**Amino acids and related metabolites in Plasmodiophora brassicae-inoculated roots of a clubroot-resistant Brassica napus line, day 1**

A clubroot-resistant doubled-haploid line of oilseed rape was inoculated with a single-spore isolate of Plasmodiophora brassicae pathotype 3H. Roots were washed and collected one day after inoculation, then analysed by hydrophilic-interaction LC-MS in positive mode. Each sample pooled several seedlings. P. brassicae is an obligate biotrophic protist that first infects root hairs and later causes clubroot galls in susceptible hosts.

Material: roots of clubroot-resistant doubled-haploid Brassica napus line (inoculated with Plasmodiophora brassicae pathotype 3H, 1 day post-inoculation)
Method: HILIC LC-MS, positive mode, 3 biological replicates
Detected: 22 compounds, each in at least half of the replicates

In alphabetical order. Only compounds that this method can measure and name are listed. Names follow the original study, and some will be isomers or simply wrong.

2-Aminoadipic acid
Alanine
Asparagine
Aspartic acid
Betaine
Citrulline
Glutamine
Histidine
Homoserine
Isoleucine
Kynurenine
Leucine
Methionine
Phenylalanine
Proline
S-Adenosylhomocysteine
Sarcosine
Serine
Threonine
Tryptophan
Tyrosine
Valine

This is a targeted panel of mainly proteinogenic amino acids, together with betaine, citrulline, kynurenine, sarcosine and S-adenosylhomocysteine. At one day after inoculation, the tissue is almost entirely host root, so pathogen-derived metabolites should contribute little.